Chlorocebus sabaeus Transcription elongation factor A like 4 (TCEAL4)

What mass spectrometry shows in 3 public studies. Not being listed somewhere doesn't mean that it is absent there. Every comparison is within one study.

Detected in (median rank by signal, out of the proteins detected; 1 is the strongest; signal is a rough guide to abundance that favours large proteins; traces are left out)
- COS-7 cells | #2500 of 7900 (1 study)
- Vero E6 cells (Chlorocebus sabaeus with Severe acute respiratory syndrome coronavirus 2) | #2200 of 5300 (2 studies, 1400 to 2900)

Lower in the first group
- SARS-CoV-2 infection (24 h) vs mock — Vero E6 African green monkey kidney cells — 1.5× (n=3)